## Vitis vinifera VITISV_027630 33 kDa subunit of oxygen evolving system of photosystem II

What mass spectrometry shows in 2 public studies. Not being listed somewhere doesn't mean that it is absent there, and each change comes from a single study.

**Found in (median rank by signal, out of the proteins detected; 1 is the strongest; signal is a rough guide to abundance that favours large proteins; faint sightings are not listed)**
- leaf petiole	#3 of 3900 (1 study)
- leaf petiole (Vitis vinifera with Grapevine red blotch virus)	#4 of 4000 (1 study)
- young leaf	#6 of 2400 (1 study)
- young leaf (Vitis vinifera with Grapevine red blotch virus)	#8 of 2400 (1 study)
- leaf	#12 of 2900 (1 study)
- leaf (Vitis vinifera with Grapevine red blotch virus)	#13 of 3000 (1 study)
- berry skin	#60 of 1000 (1 study)
- berry skin (Vitis vinifera with Vitis berlandieri with Vitis riparia)	#87 of 1000 (1 study)
- berry skin (Vitis vinifera with Vitis labrusca)	#230 of 820 (1 study)